CCDC43 Coiled-coil domain-containing protein 43 in Sus scrofa

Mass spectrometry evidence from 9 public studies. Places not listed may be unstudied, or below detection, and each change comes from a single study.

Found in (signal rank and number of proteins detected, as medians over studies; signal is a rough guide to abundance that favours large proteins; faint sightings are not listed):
• skeletal muscle [no. 250 of 780 (1 study)]
• fermented sausage (Sus scrofa with Lactococcus lactis) [no. 1000 of 1900 (1 study)]
• proximal colon [no. 1600 of 3500 (1 study)]
• cecum [no. 1600 of 3500 (1 study)]
• distal colon [no. 1900 of 3200 (1 study)]
• pancreatic ductal organoids [no. 3300 of 8300 (1 study)]
• pancreas [no. 3300 of 6500 (2 studies, 3100 to 3500)]
• longissimus dorsi muscle [no. 3100 of 5100 (1 study)]
• liver [no. 3800 of 5600 (1 study)]
• anterior pituitary cells [no. 4400 of 6400 (1 study)]

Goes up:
• longissimus dorsi muscle of large-body Lijiang pigs; 6 months vs 0 months old, large-body Lijiang pigs: 2.8x (n=3)
• longissimus dorsi muscle of small-body Lijiang pigs; 6 months vs 0 months old, small-body Lijiang pigs: 2.7x (n=3)